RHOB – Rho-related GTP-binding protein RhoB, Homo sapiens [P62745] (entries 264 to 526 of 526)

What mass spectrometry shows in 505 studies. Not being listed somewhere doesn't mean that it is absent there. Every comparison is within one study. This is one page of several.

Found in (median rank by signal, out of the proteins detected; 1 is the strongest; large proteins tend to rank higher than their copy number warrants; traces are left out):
- BT-474 cells [#4600 of 7700 (2 studies, 2700 to 6400)]
- trophectoderm-like cells [#4900 of 8600 (1 study)]
- embryonic stem cells [#5000 of 9000 (3 studies, 3300 to 6100)]
- breast [#4100 of 5900 (1 study)]
- PANC-1 cells [#4700 of 7800 (1 study)]
- OECM-1 cells [#4400 of 6700 (1 study)]
- kidney [#4300 of 6400 (1 study)]
- T-REx-293 cells [#5100 of 8900 (1 study)]
- HT-1080 cells [#4900 of 8200 (1 study)]
- iPSC-derived retinal pigment epithelium [#4700 of 7600 (1 study)]
- ovarian tumor [#5100 of 8900 (1 study)]
- AsPC-1 cells [#4500 of 6700 (1 study)]
- mesangial cells [#4500 of 6800 (1 study)]
- SaOS-2 cells [#4600 of 7000 (1 study)]
- urothelial cells (Homo sapiens with BK polyomavirus) [#4800 of 7500 (1 study)]
- NCI-H1975 cells [#4900 of 7900 (1 study)]
- K029A cells [#4500 of 6600 (1 study)]
- iPSC-derived astrocytes (Homo sapiens with JC polyomavirus) [#4800 of 7600 (1 study)]
- kidney tubulointerstitium [#4600 of 6800 (1 study)]
- SNU-423 cells [#4500 of 6600 (1 study)]
- LS1034 cells [#5000 of 7900 (1 study)]
- GP2d cells [#4600 of 6700 (1 study)]
- HFFF2 cells [#4600 of 6700 (1 study)]
- DAOY cells [#4700 of 7000 (1 study)]
- prostate cancer organoids [#4800 of 7100 (1 study)]
- Flp-In T-REx 293 cells [#5200 of 8300 (1 study)]
- urothelial cells [#5000 of 7500 (1 study)]
- ARPE-19 cells [#5300 of 8300 (1 study)]
- PC-3 cells [#5500 of 9000 (1 study)]
- SW1463 cells [#5400 of 8600 (1 study)]
- Huh7 cells (Homo sapiens with Severe acute respiratory syndrome coronavirus 2) [#5100 of 7600 (1 study)]
- BLM cells [#5200 of 7700 (1 study)]
- A-498 cells [#5100 of 7400 (1 study)]
- LM2 cells [#5100 of 7400 (1 study)]
- gastric cancer cell lines [#5200 of 7500 (1 study)]
- colon organoids [#5100 of 7400 (1 study)]
- KCNR cells [#5900 of 8700 (1 study)]
- MAST109 cells [#5900 of 8700 (1 study)]
- Mast97 cells [#6000 of 8700 (1 study)]
- HT-29 cells [#6400 of 9400 (2 studies, 6000 to 6800)]
- LS180 cells [#6900 of 11000 (1 study)]
- iPSC-derived macrophages [#6400 of 9100 (1 study)]

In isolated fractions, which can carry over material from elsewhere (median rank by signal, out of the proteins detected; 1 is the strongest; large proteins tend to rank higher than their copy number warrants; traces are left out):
- brain white matter, myelin [#180 of 4600 (1 study)]
- SK-N-BE(2)-C cells, plasma membrane [#200 of 4900 (1 study)]
- K562 cells, lysosomes [#220 of 3700 (1 study)]
- iPSC-derived motor neurons, synaptosomes [#240 of 3300 (1 study)]
- IMR-5 cells, plasma membrane [#290 of 4500 (1 study)]
- brain, extracellular vesicles [#230 of 2400 (2 studies, 110 to 340)]
- neuroblastoma xenograft, plasma membrane [#330 of 4300 (1 study)]
- white matter, extracellular vesicles [#330 of 3500 (1 study)]
- spinal cord, synaptoneurosomes [#470 of 5500 (1 study)]
- HEK293T cells, lysosomes [#320 of 2600 (1 study)]
- NGP cells, plasma membrane [#480 of 5500 (1 study)]
- NBL-S cells, plasma membrane [#480 of 4800 (1 study)]
- prefrontal cortex, large extracellular vesicles [#290 of 1100 (1 study)]
- BJ fibroblasts, protein aggregates [#360 of 1500 (1 study)]
- LAPC-4 cells, extracellular vesicles [#720 of 5600 (1 study)]
- angular gyrus, Sarkosyl-soluble fraction [#630 of 4000 (1 study)]
- middle frontal gyrus, membranes [#420 of 1700 (1 study)]
- brain, sarkosyl-insoluble fraction [#510 of 2500 (1 study)]
- fetal cortex cerebroids, insoluble extracellular matrix fraction [#520 of 2500 (1 study)]
- MCF-7 cells, extracellular vesicles [#480 of 2100 (1 study)]
- NB-EBC1 cells, plasma membrane [#810 of 5000 (1 study)]
- Kelly cells, plasma membrane [#670 of 3400 (1 study)]
- HEK293 cells, mitochondria [#980 of 7000 (2 studies, 970 to 980)]
- IMR-90 cells, insoluble fraction [#1000 of 7300 (1 study)]
- HEK293T cells, extracellular vesicles [#570 of 2300 (4 studies, 560 to 1100)]
- umbilical vein endothelial cells, mitochondria [#650 of 2900 (1 study)]
- K562 cells, lysosomal insoluble fraction [#740 of 3600 (1 study)]
- cerebral cortex, microvessels [#1100 of 6100 (1 study)]
- NLF cells, plasma membrane [#890 of 4300 (1 study)]
- iPSC-derived astrocytes, extracellular vesicles [#840 of 3600 (1 study)]
- SK-N-AS cells, plasma membrane [#920 of 4400 (1 study)]
- SH-SY5Y cells, plasma membrane [#940 of 4600 (1 study)]
- umbilical vein endothelial cells, mitochondria (Homo sapiens with Acinetobacter baumannii) [#730 of 2600 (1 study)]
- rhabdomyosarcoma cells, membranes [#850 of 3300 (1 study)]
- iPSC-derived astrocytes, extracellular vesicles (Homo sapiens with JC polyomavirus) [#1000 of 3600 (1 study)]
- nasal epithelial cells, mucus [#1100 of 4000 (1 study)]
- retina, RIPA buffer extract [#1200 of 4600 (1 study)]
- cerebral cortex, synaptoneurosomes [#1300 of 5400 (1 study)]
- hippocampus, RIPA buffer extract [#1200 of 4200 (1 study)]
- fibroblasts, organelles [#1600 of 6700 (1 study)]
- fibroblasts, organelles (Homo sapiens with Murine respirovirus) [#1800 of 6700 (1 study)]

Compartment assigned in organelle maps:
- plasma membrane [Flp-In 293 cells, U2OS cells, SGBS adipocytes, iNeurons, A549 cells]

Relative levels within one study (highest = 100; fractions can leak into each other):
- biliary tract cancer cell lines 100, central nervous system cancer cell lines 91, kidney cancer cell lines 85, pleura cancer cell lines 83, down to haematopoietic and lymphoid cancer cell lines 37
- SK-BR-3 cells 100, LCC2 cells 87, MCF7 cells 39, HCC1954 cells 32, down to HCC1569 cells 25
- HCC1419 cells 100, T47D cells 42, MDA-MB-157 cells 34, MCF7 cells 33, down to HCC38 cells 20
- embryoid bodies 100, foreskin fibroblasts 56, induced pluripotent stem cells 41
- embryoid bodies 100, foreskin fibroblasts 65, embryonic stem cells 37
- embryoid bodies 100, foreskin fibroblasts 75, embryonic stem cells 48
- SK-MEL-1 cells 100, G-361 cells 84, SK-MEL-3 cells 63, SH-4 cells 27, down to A375 cells 23
- KYSE-270 cells 100, COR-L24 cells 83, TT cells 54, SU.86.86 cells 39
- U2OS cells 100, RPE1 cells 85, HCT116 cells 44, HEK293T cells 32
- SNU-182 cells 100, HepG2 cells 55, Hep3B cells 52, PH5CH hepatocytes 34, down to HuH-6 cells 7
- MCF7 cells 100, LPS141 cells 34, SK-MEL-147 cells 21, SK-MEL-2 cells 13, down to A431 cells 5
- HepG2 cells 100, A549 cells 9, U2OS cells 7, LNCaP cells 6, down to GAMG cells 4
- SNU-182 cells 100, HepG2 cells 55, Hep3B cells 52, PH5CH cells 33, down to Huh-6 cells 7
- GIN31 cells 100, GIN8 cells 68, astrocytes 47, GIN28 cells 42
- fractions of MDA-MB-231 cells: small extracellular vesicles 100, blebbisomes 47, motile vesicles 44, large extracellular vesicles 44

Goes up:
- PeS-9 (4 µM, 48 h) vs DMSO vehicle, in human 22Rv1 prostate cancer cells: quantified only in PeS-9 48 h (n=3)
- gemcitabine (20 nM, 24 h) vs untreated, in human A375 melanoma cells: 1.6x (n=3)
- riboflavin-deficient vs 1 µM riboflavin medium, 144 h, in human A375 melanoma cells: 1.5x (n=5)
- RTCB knockout vs non-targeting control, both pre-treated with interferon alpha, in human A549 lung adenocarcinoma cells pre-treated with interferon alpha: 1.5x (n=4)
- SARS-CoV-2 infection (24 h) vs uninfected, in human A549-ACE2 cells: 1.4x (n=2)
- TGS1 knockdown vs control shRNA, in human acute myeloid leukaemia cells: quantified only in TGS1 knockdown (n=3)
- LPS (24 h) vs untreated, in differentiated polarized monolayers of human ARPE-19 cells: 1.4x (n=3)
- 3D culture vs 2D culture, in human C3A hepatocellular carcinoma cells: 1.7x (n=3)
- day 25 vs day 0 of differentiation, in human cerebral organoids derived from stem cells: 1.4x (n=4)
- day 43 vs day 0 of differentiation, in human cerebral organoids derived from stem cells: 1.4x (n=4)
- day 70 vs day 0 of differentiation, in human cerebral organoids derived from stem cells: 2x (n=4)
- day 120 vs day 0 of differentiation, in human cerebral organoids derived from stem cells: 2.2x (n=4)
- 1% O2 vs 20% O2 for 7 days, in primary human coronary artery endothelial cells cultured for 7 days: 4.5x (n=5)
- neurons vs neural progenitor cells, in cortical neurons differentiated from human induced pluripotent stem cells vs neural progenitor cells differentiated from human induced pluripotent stem cells: quantified only in Neurons (n=6)
- cortical organoids (IDMA medium) vs undifferentiated iPSCs, in 10-week cortical organoids differentiated from human induced pluripotent stem cells vs human induced pluripotent stem cells (UCLiOO017-A-1 line): quantified only in IDMA organoid (n=3)
- cortical organoids (BrainPhys medium) vs undifferentiated iPSCs, in 10-week cortical organoids differentiated from human induced pluripotent stem cells vs human induced pluripotent stem cells (UCLiOO017-A-1 line): quantified only in BrainPhys organoid (n=3)
- covalent PIN1 inhibitor CL74 vs DMSO, in cultured human cells: 1.3x (n=2)
- Torin plus ATR inhibitor vs Torin alone, in cultured human cells (FamC set): 1.6x (n=4)
- Torin plus CK2 inhibitor vs Torin alone, in cultured human cells (FamB set): 1.5x (n=4)
- Torin plus ATR inhibitor vs Torin alone, in cultured human cells (FamB set): 1.6x (n=4)
- STM METTL3 inhibitor vs DMSO, in cultured human cells: 1.6x (n=4)
- cysteine vs untreated, in human cultured cells: 7.3x (n=3)
- 14 days of differentiation (PBS) vs undifferentiated, in human neural stem cells differentiated in culture for 14 days vs human neural stem cells in culture: 2.2x (n=3)
- 60 days of differentiation vs undifferentiated stem cells, in human neocortex-derived neuroepithelial stem cell cultures: 1.9x (n=3)
- 90 days of differentiation vs undifferentiated stem cells, in human neocortex-derived neuroepithelial stem cell cultures: 2.5x (n=3)
- 120 days of differentiation vs undifferentiated stem cells, in human neocortex-derived neuroepithelial stem cell cultures: 2.3x (n=2)
- embryoid bodies vs iPSCs, in embryoid bodies differentiated from human hi12 iPSCs vs human hi12 induced pluripotent stem cells: 2.4x (n=3)
- embryoid body differentiation vs undifferentiated stem cells, in embryoid bodies differentiated from human H9 embryonic stem cells vs human H9 embryonic stem cells: 2.6x (n=3)
- embryoid body differentiation vs undifferentiated stem cells, in embryoid bodies differentiated from human HS980 embryonic stem cells vs human HS980 embryonic stem cells: 2x (n=3)
- 100 nM ACBI3 vs DMSO, in human GP2d colon cancer cells: 2.2x (n=3)
- 50 nM ACBI3 vs 50 nM inactive control compound 8, in human GP2d colon cancer cells: 1.9x (n=3)
- BRG1 knockout after 8 months vs early time point, in human HCT116 colorectal cancer cells: 1.3x (n=2)
- auxin-induced UPF1 depletion (12 h) vs DMSO, in human HCT116 cells with auxin-inducible degron-tagged UPF1: 2.2x (n=3)
- auxin-induced UPF1 depletion (15 h) vs DMSO, in human HCT116 cells with auxin-inducible degron-tagged UPF1: 2.6x (n=5)
- auxin-induced UPF1 depletion (18 h) vs DMSO, in human HCT116 cells with auxin-inducible degron-tagged UPF1: 3x (n=5)
- auxin-induced UPF1 depletion (24 h) vs DMSO, in human HCT116 cells with auxin-inducible degron-tagged UPF1: 2.8x (n=4)
- COX6B1 knockout vs wild type, in human HEK293 cells: 2.5x (n=3)
- doxycycline-induced SPG7 E409Q vs uninduced (DMSO), in human HEK cells with inducible His-tagged SPG7: 1.8x (n=5)
- MLN4924 (2 µM, 24 h) vs DMSO, in human HEK293T cells: 1.8x (n=3)
- DMAC1 knockout vs wild type, in human HEK293T cells: 2.8x (n=3)
- NDUFA8 knockout vs wild type, in human HEK293T cells: 1.9x (n=3)
- NDUFAF4 knockout vs wild type, in human HEK293T cells: 2.2x (n=3)
- NDUFB3 knockout vs wild type, in human HEK293T cells: 2.3x (n=3)
- MG132 vs DMSO in complete medium, in human HEK293T cells: 4.1x (n=4)
- MLN4924 vs DMSO in complete medium, in human HEK293T cells: 2.2x (n=4)
- MG132 vs DMSO in cysteine-free medium, in human HEK293T cells: 3.7x (n=4)
- MLN4924 vs DMSO in cysteine-free medium, in human HEK293T cells: 2.5x (n=4)
- LYSET knockout vs wild type, in lysosomes purified from human HEK293T cells: 5.4x (n=3)
- acetaminophen plus interleukin-6 vs interleukin-6 alone, in human HepG2 hepatoma cells: 2.3x (n=3)
- acetaminophen vs DMSO vehicle, in human HepG2 hepatoma cells: 2.6x (n=3)
- diclofenac vs DMSO vehicle, in human HepG2 hepatoma cells: 1.5x (n=3)
- simvastatin (25 µM, 48 h) vs vehicle control, in human HepG2 cells: quantified only in simvastatin (n=3, technical repeats)
- MG132 (from 2 h after infection) vs no MG132, in vaccinia virus infection at 12 h, in human HFFF-TERT fibroblasts: 2.3x (n=3)
- Torin2 (24 h) vs DMSO, in human HMC3 microglial cells: 1.8x (n=3)
- elesclomol with CuCl2 vs vehicle (DMSO), in human HT-1080 fibrosarcoma cells: 1.5x (n=3)
- RSL3 vs vehicle (DMSO), in human HT-1080 fibrosarcoma cells: 1.5x (n=3)
- dengue virus 2 infection vs mock, in empty-vector control cells, in human Huh7.5 hepatoma cells transduced with lentivirus: 1.7x (n=5)
- MLN7243 (500 nM, 6 h) vs DMSO, in primary human umbilical vein endothelial cells (HUVEC) cultured on fibronectin: 4.3x (n=3)
- PHLDA1 silencing vs control shRNA, in human IMR-32 neuroblastoma cells stably transduced with shRNA lentivirus: 2x (n=5)
- Inflachromene (5 days) vs untreated, in proliferative early-passage human IMR90 lung fibroblasts: 1.7x (n=3)
- induced hepatocytes vs iPSCs, both control, in induced hepatocytes differentiated from human iPSCs in culture vs human induced pluripotent stem cells: 2.1x (n=5)
- Ngn2-induced neurons (18 days) vs hiPSCs, in human hiPSC-derived Ngn2-induced neurons vs human hiPSCs: 78x (n=2)
- day 6 vs day 0 of neuronal differentiation, in H9 human embryonic stem cells differentiating into induced neurons by NGN2 induction: 1.4x (n=2)
- day 8 vs day 0 of neuronal differentiation, in H9 human embryonic stem cells differentiating into induced neurons by NGN2 induction: 1.3x (n=2)
- day 10 vs day 0 of neuronal differentiation, in H9 human embryonic stem cells differentiating into induced neurons by NGN2 induction: 1.6x (n=2)
- day 12 vs day 0 of neuronal differentiation, in H9 human embryonic stem cells differentiating into induced neurons by NGN2 induction: 2.2x (n=2); this study has 2 more such comparisons
- 9 days of differentiation vs undifferentiated iPSCs, in human iPSC-derived NGN2-induced glial-free excitatory neurons (igNeurons) differentiated from iPSCs: quantified only in Day 9 (n=3)
- day 40 neurons vs undifferentiated iPSCs, in human iPSC-derived NGN2-induced glial-free excitatory neurons (igNeurons) differentiated from iPSCs: quantified only in Day 40 (n=3)
- day 7 of neuronal induction vs undifferentiated iPSCs, in human iPSC-derived cells carrying doxycycline-inducible NGN2, cultured feeder-free: 13x (n=3)
- day 14 of neuronal induction vs undifferentiated iPSCs, in human iPSC-derived cells carrying doxycycline-inducible NGN2, cultured feeder-free: 17x (n=3)
- day 3 of neuronal differentiation vs undifferentiated iPSCs, in human KOLF2.1J iPSCs differentiated into neurons in culture: 8x (n=5)
- day 7 of neuronal differentiation vs undifferentiated iPSCs, in human KOLF2.1J iPSCs differentiated into neurons in culture: 40x (n=5)
- day 10 of neuronal differentiation vs undifferentiated iPSCs, in human KOLF2.1J iPSCs differentiated into neurons in culture: 85x (n=5)
- day 14 of neuronal differentiation vs undifferentiated iPSCs, in human KOLF2.1J iPSCs differentiated into neurons in culture: 140x (n=5); this study has 2 more such comparisons
- day 5 vs day 0 of doxycycline-induced NGN3 differentiation, in human NGN3-inducible iPSC-derived neurons (NGN3m line) differentiated in culture: quantified only in Day 5 (n=3)
- day 5 vs day 3 of doxycycline-induced NGN3 differentiation, in human NGN3-inducible iPSC-derived neurons (NGN3m line) differentiated in culture: quantified only in Day 5 (n=3)
- day 4 of differentiation vs day 0 iPSCs, in human Ff-I01 iPSCs differentiated into hepatocyte-like cells in 2D culture: 2.8x (n=2)
- day 7 of differentiation vs day 0 iPSCs, in human Ff-I01 iPSCs differentiated into hepatocyte-like cells in 2D culture: 3.4x (n=3)
- day 9 of differentiation vs day 0 iPSCs, in human Ff-I01 iPSCs differentiated into hepatocyte-like cells in 2D culture: 3.6x (n=3)
- day 11 of differentiation vs day 0 iPSCs, in human Ff-I01 iPSCs differentiated into hepatocyte-like cells in 2D culture: 5.3x (n=3); this study has 3 more such comparisons
- pitavastatin (24 h) vs DMSO, in human K029A melanoma cells: 1.5x (n=3)
- pitavastatin (24 h) vs DMSO, in BRAF-inhibitor resistant cells, in human K029A melanoma cells: 6.6x (n=3)
- pitavastatin (24 h) vs DMSO, in LacZ-expressing cells, in chronically BRAF-inhibitor adapted human K029A melanoma cells: 4.9x (n=3)
- polyomavirus BK nephropathy vs stable graft function control, in formalin-fixed paraffin-embedded kidney transplant biopsies from patients: quantified only in BK nephropathy (n=5, technical repeats)
- 10 nM R1881 vs ethanol vehicle, in human LNCaP cells grown in charcoal-stripped serum medium: 3.4x (n=3)
- TGFb vs serum-free medium alone, in human LX2 hepatic stellate cells: 2.6x (n=3)
- TGF-β1 vs untreated, in human LX-2 hepatic stellate cell line lysates: 1.9x (n=6)
- TGF-β1 (10 days) vs untreated, in human MCF10A cells: 1.6x (n=2)
- radioresistant vs parental (radiosensitive), in human MDA-MB-231 triple-negative breast cancer cells: 3x (n=3)
- doxycycline-induced CTTN knockdown vs uninduced, in Mel-167 circulating melanoma tumor cell line with doxycycline-inducible CTTN shRNA: 1.9x (n=3)
- day 2 vs day 0 of adipogenic induction, no inhibitor, in human mesenchymal stem cells during induced adipogenic differentiation: 4.4x (n=3)
- differentiation time point 10 vs time point 1, in human iPSC-derived patterned motor neurons: 13x (n=2)
- ONECUT2 induction with doxycycline vs uninduced, in human NCI-H510 small cell lung cancer cells with doxycycline-inducible ONECUT2: 3.9x (n=4)
- wheldone (1 µM, 24 h) vs DMSO, in human OVCAR3 ovarian cancer cells: 2.2x (n=3)
- RMC-7977 (168 h) vs DMSO, in human PANC-1 pancreatic cancer cells: 2.3x (n=3)
- 500 nM brequinar (7 days) vs DMSO, in human PaTu-8902 pancreatic cancer cells: 1.5x (n=3)
- 5 uM brequinar (7 days) vs DMSO, in human PaTu-8902 pancreatic cancer cells: 1.8x (n=3)
- compound T (48 h) vs DMSO, in human PC3 cells: 2.2x (n=3)
- day 8 vs day 0 of neuronal induction, 2D culture, in human ReNcell neural stem cells differentiated into neurons: 1.7x (n=2)
- day 18 vs day 0 of neuronal induction, 2D culture, in human ReNcell neural stem cells differentiated into neurons: 2.4x (n=2)
- differentiated vs undifferentiated, wild type, in human SH-SY5Y neuroblastoma cells: quantified only in Diff WT (n=3)
- CDS2 knockout vs control sgRNA, in human SK-MEL-2 melanoma cells: 1.8x (n=4)
- MPP8 knockout vs non-targeting control, in human SK-N-BE2 neuroblastoma cells expressing Cas9: 1.5x (n=3)
- 8 days vs 0 min of differentiation, in human pluripotent stem cells differentiating into cerebral organoids: 1.6x (n=4)
- chloroquine vs untreated, in small extracellular vesicles from human triple-negative breast cancer cells: 1.8x (n=3)
- U266 EVs vs MM.1s EVs, in extracellular vesicles from human U266 multiple myeloma cells vs extracellular vesicles from human MM.1s multiple myeloma cells: 4.4x (n=3)
- oscillatory shear stress vs static, in human umbilical vein endothelial cells (HUVEC) cultured under flow or static conditions: 1.8x (n=4)
- 100 mM ethanol for 48 h vs untreated, in human VL-17A cells (HepG2 derivative overexpressing alcohol dehydrogenase and CYP2E1): 2.3x (n=5)
- etoposide-resistant WERI-ETOR vs parental WERI-RB1, in human WERI-RB1 retinoblastoma cells: 2.7x (n=5)

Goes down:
- SARS-CoV-2 infection vs mock, both vehicle-treated, in primary normal human bronchial epithelial cells (NHBE) grown in culture: quantified only in mock vehicle (n=6)
- doxycycline-induced EWSR1-ERG knockdown vs untreated, in human CHLA-25 Ewing sarcoma cells with doxycycline-inducible EWSR1-ERG shRNA: 1.7x (n=3)
- indisulam (24 h) vs DMSO, in human HCT116 cells: 2.8x (n=6)
- AAV5 triple transfection (72 h) vs mock transfection, in human FreeStyle 293-F (HEK293) suspension cells: 1.9x (n=3)
- chronic heat stress 39 °C for 1 day vs 37 °C, wild type, in human HEK293T cells: 1.6x (n=3)
- chronic heat stress 39 °C for 1 day vs 37 °C, Hsp90α knockout, in human HEK293T cells: 1.7x (n=3)
- chronic heat stress 39 °C for 4 days vs 37 °C, Hsp90α knockout, in human HEK293T cells: 1.7x (n=3)
- FOXRED1 knockout vs wild type, in human HEK293T cells: 1.8x (n=3)
- HNF4A DNA-binding domain deletion vs wild type, at day 16, in immature hepatocytes (day 16 of differentiation) derived from human embryonic stem cells: 1.6x (n=4)
- vaccinia virus vs mock, both with AraC for 6 h, in human HFFF-TERT fibroblasts: 1.3x (n=3)
- MVA infection (18 h) vs mock-infected, in human HFFF-TERT telomerase-immortalised foreskin fibroblasts: 1.3x (n=2)
- iPSC 201B7 vs parental dermal fibroblasts, in human induced pluripotent stem cells 201B7 vs human dermal fibroblasts HDF1388 in culture: 4.1x (n=3)
- erdafitinib-resistant vs parental, in human JMSU1 bladder cancer cells: 2x (n=3)
- pitavastatin plus GGPP vs pitavastatin alone, in BRAF-inhibitor resistant cells, in human K029A melanoma cells: 7x (n=3)
- hepatocellular carcinoma tumor vs matched adjacent non-tumor tissue, in liver tissue of hepatocellular carcinoma patients: 1.9x (n=8)
- lung tumor vs normal tumor-adjacent tissue, in lung tissue of non-small cell lung cancer patients: 1.9x (n=25)
- ALKAL2 with lorlatinib vs ALKAL2 alone, 24 h, in human NB1 neuroblastoma cells: 1.5x (n=2)
- vvDD-IL2 vaccinia virus infection vs mock, in human PANC-1 pancreatic carcinoma cells: 1.3x (n=4)
- 48 h after enzymatic dissociation vs undissociated monolayer, in human induced pluripotent stem cell-derived retinal pigment epithelium monolayers: 1.8x (n=3)
- enlarged cells vs contact-inhibited cells, both in palbociclib for 6 days, in human RPE1 cells arrested in G1 with palbociclib: 1.8x (n=3)
- GPX1 shRNA knockdown vs non-targeting control shRNA, in human T-5H-FC#1 myxoid liposarcoma model cells transduced with lentiviral shRNA, grown as adherent monolayer cultures: 3x (n=3)
- MVA infection with cytosine arabinoside (12 h) vs mock-infected (12 h), in PMA-differentiated human THP-1 macrophages: 1.4x (n=2)
- tRNALeu(TAA) transfection vs no tRNA, both with 100 nM camptothecin, in human TOV-112D ovarian cancer cells treated with transfection reagent: 1.6x (n=3)
- temozolomide for 6 days vs untreated, in human U251 glioblastoma cells under continuous temozolomide treatment: 2.1x (n=5)
- TBXT-inhibiting DARPin D4 vs control DARPin E3_5, both with non-targeting sgRNA, in human UM-Chor1 chordoma cells expressing Cas9: 2.1x (n=3)
- TBXT-inhibiting DARPin D4 vs control DARPin E3_5, both with IGFBP3 knockout, in human UM-Chor1 chordoma cells expressing Cas9: 2x (n=3)
- MS chronic inactive lesion vs control white matter, in laser-microdissected formalin-fixed post-mortem human brain tissue: 12x (n=3)
- MS chronic inactive lesion vs MS periplaque white matter, in laser-microdissected formalin-fixed post-mortem human brain tissue: 6.5x (n=3)

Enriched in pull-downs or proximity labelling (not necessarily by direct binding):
- P44L HA-N-MYC pull-down vs control pull-down, in anti-HA pull-downs from human HEK293 cells: 2.3x (n=2)
- APEX2-CFTR WT pull-down vs non-transfected cells, in streptavidin pull-downs of biotinylated proteins from human HEK293 cells: quantified only in APEX2-CFTR WT (n=3)
- DOR-APEX2 pull-down vs cytoplasmic GFP-APEX2 pull-down, both with non-targeting siRNA, in streptavidin pull-downs of APEX2-biotinylated proteins from human HEK293 Flp-In cells: 2.5x (n=3)
- TMEM192-3xHA vs TMEM192-2xFLAG IP, in parental cells, in lysosome immunoprecipitations from human 293T cells expressing tagged TMEM192: 3.8x (n=4)
- with hydroxylamine vs without hydroxylamine, in acyl-biotin exchange pull-downs from human HEK293T cells: 18x (n=2)
- late endosome/lysosome APEX2 (LAMTOR1) vs cytosolic APEX2 (NES), in streptavidin pull-downs of APEX2-biotinylated proteins from human HEK293T cells: 3x (n=3)

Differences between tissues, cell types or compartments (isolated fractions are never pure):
- density fraction 4 (endo-lysosomal-enriched EVs) vs fraction 1 (plasma membrane-enriched EVs), in extracellular vesicles isolated by density gradient from postmortem brain tissue of individuals with Alzheimer's disease: 2.7x lower (n=8)
- density fraction 7 (mitochondria-enriched EVs) vs fraction 4 (endo-lysosomal-enriched EVs), in extracellular vesicles isolated by density gradient from postmortem brain tissue of individuals with Alzheimer's disease: 2.5x lower (n=8)
- density fraction 8 vs fraction 1, in extracellular vesicles isolated by density gradient from postmortem brain tissue of individuals with Alzheimer's disease: 6.4x lower (n=5)
- isolated cerebral vessels vs bulk cortical tissue, in cortical brain tissue of healthy adult humans: 2.1x lower (n=4)
- cultured fibroblasts vs cultured keratinocytes, in Homo sapiens: 3x lower (n=5)
- exomeres vs extracellular vesicle pellet, 2D culture, in conditioned medium of human DiFi colorectal cancer cells: quantified only in EV pellet 2D (n=3)
- supermeres vs extracellular vesicle pellet, 2D culture, in conditioned medium of human DiFi colorectal cancer cells: quantified only in EV pellet 2D (n=3)
- non-vesicular fraction vs small EVs, in conditioned medium of human DiFi colorectal cancer cells grown in a 3D hollow-fiber bioreactor: quantified only in Small EVs (n=4)
- immortalized HCMEC/D3 cells vs primary HBMVEC, in Homo sapiens: 2x lower (n=3)
- HepG2 cells vs PH5CH hepatocytes, in Homo sapiens: 1.6x higher (n=3)
- hiPS cells vs HEK293 cells, both carrying inducible KRAB-dCas9, in Homo sapiens: 14x lower (n=3)
- MCF-7 vs HEK293 cells, in Homo sapiens: 1.6x lower (n=3)
- MoVes vs small EVs, in extracellular vesicles from human MDA-MB-231 breast cancer cells: 2.2x lower (n=3)
- nucleus vs cytosol, in human neural stem cells: 1.9x higher (n=4)
- skull vs pelvis, in Homo sapiens: 3.1x higher (n=15)
- skull vs vertebra, in Homo sapiens: 2.4x higher (n=15)
- small extracellular vesicles vs cell lysate, in human SW480 colorectal cancer cells: 14x higher (n=3)
- large extracellular vesicles vs cell lysate, in human SW480 colorectal cancer cells: 11x higher (n=3)
- small membrane-bound remnants vs cell lysate, in human SW480 colorectal cancer cells: 4.2x higher (n=3)
- purified myelin vs white matter homogenate, in Homo sapiens white matter: 1.8x higher (n=2)
- white matter vs cortex in control brain, in laser-microdissected formalin-fixed post-mortem human brain tissue: 2.2x higher (n=3)